## C52A10.1, Carboxylic ester hydrolase in Caenorhabditis elegans

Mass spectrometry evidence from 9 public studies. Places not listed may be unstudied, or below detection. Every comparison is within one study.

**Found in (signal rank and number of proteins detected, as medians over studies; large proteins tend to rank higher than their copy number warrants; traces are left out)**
* dauer larva  #1900 of 3100 (1 study)
* whole body  #2700 of 5100 (5 studies, 2300 to 3000)
* whole organism  #2600 of 4100 (2 studies, 2500 to 2700)
* L4 larva  #3600 of 6000 (1 study)

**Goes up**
* UV-B (60 mJ/cm2, 6 h) vs mock treatment [whole L1 larvae of Caenorhabditis elegans (wild type N2)]: 1.6× (n=5)
* UV-B (60 mJ/cm2, 6 h) vs mock treatment [whole L1 larvae of Caenorhabditis elegans lin-52(n771) mutants]: 1.8× (n=5)

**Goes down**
* L3 larvae (exiting dauer) vs dauer larvae [whole daf-2(e1370) mutant Caenorhabditis elegans larvae]: 6.1× (n=3)